At5g64250 Uncharacterized protein, Arabidopsis thaliana

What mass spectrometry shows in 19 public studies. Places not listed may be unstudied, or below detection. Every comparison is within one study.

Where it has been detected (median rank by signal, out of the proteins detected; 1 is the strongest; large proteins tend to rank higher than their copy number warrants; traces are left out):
* root; no. 1400 of 6600 (3 studies, 1100 to 1900)
* dry seed; no. 980 of 2800 (1 study)
* seed; no. 680 of 1000 (1 study)
* leaf; no. 1400 of 3000 (3 studies, 940 to 1700)
* leaf epidermis; no. 1600 of 3700 (1 study)
* leaf epidermis (Arabidopsis thaliana with Fusarium graminearum); no. 1600 of 3600 (1 study)
* seedling; no. 1800 of 4500 (6 studies, 1300 to 2500)
* seedling (Arabidopsis thaliana with Actinacidiphila cocklensis); no. 1500 of 2400 (1 study)
* seedling (Arabidopsis thaliana with Actinacidiphila bryophytorum); no. 1600 of 2400 (1 study)
* whole plant; no. 2700 of 4800 (2 studies, 2400 to 3000)

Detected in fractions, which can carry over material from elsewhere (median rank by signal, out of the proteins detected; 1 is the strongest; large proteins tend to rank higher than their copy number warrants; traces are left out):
* hypocotyl, cytosol; no. 600 of 2900 (1 study)

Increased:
* carbon starvation vs control with carbon [Arabidopsis thaliana Col-0 plants]: 2.2-fold (n=4)
* nitrogen starvation vs control with nitrogen [Arabidopsis thaliana Col-0 plants]: 1.6-fold (n=4)
* carbon starvation vs control with carbon, in atg5 knockout [Arabidopsis thaliana plants]: 2.3-fold (n=4)
* nitrogen starvation vs control with nitrogen, in atg5 knockout [Arabidopsis thaliana plants]: 2.7-fold (n=4); this study has 4 more such comparisons

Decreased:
* 10 mM KNO3 vs 1 mM KNO3, in nlp7 mutant [roots of 11-day-old Arabidopsis thaliana seedlings]: 1.5-fold (n=4)
* 10 mM KNO3 vs 1 mM KNO3, in anac mutant [roots of 11-day-old Arabidopsis thaliana seedlings]: 1.9-fold (n=3)